Rattus norvegicus Nadk, NAD kinase [A0A8I6AFT7]

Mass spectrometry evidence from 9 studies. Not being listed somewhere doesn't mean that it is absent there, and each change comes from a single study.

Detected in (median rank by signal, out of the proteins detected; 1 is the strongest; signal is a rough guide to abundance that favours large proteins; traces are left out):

  NR8383 cells; no. 790 of 6000 (1 study)
  liver; no. 2200 of 5900 (2 studies, 2000 to 2500)
  prostate; no. 2400 of 3900 (1 study)
  submandibular gland; no. 3000 of 4700 (1 study)
  INS-1E cells; no. 6900 of 10000 (1 study)

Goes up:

  angiotumoroids of primary rat breast tumor cells co-cultured with adipose-derived microvascular fragments in low-attachment culture vs spheroids of primary rat breast tumor cells grown in low-attachment culture; angiotumoroid (tumor cells plus microvascular fragments) vs tumor cell spheroid: 2.1x (n=4)
  neonatal rat ventricular myocytes in culture; Tbx18 transduction vs GFP transduction: 1.4x (n=5)

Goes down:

  angiotumoroids of primary rat breast tumor cells co-cultured with adipose-derived microvascular fragments in low-attachment culture vs spheroids of rat adipose-derived microvascular fragments grown in low-attachment culture; angiotumoroid (tumor cells plus microvascular fragments) vs microvascular fragment spheroid: 1.8x (n=4)

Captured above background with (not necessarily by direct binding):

  anti-AKAP2 immunoprecipitations from primary rat cardiac fibroblasts; AKAP2 immunoprecipitation vs control IgG: quantified only in AKAP2 IP (n=3)

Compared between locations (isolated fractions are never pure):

  Rattus norvegicus INS-1E cells; cytoplasm vs total lysate: 2.9x higher (n=3)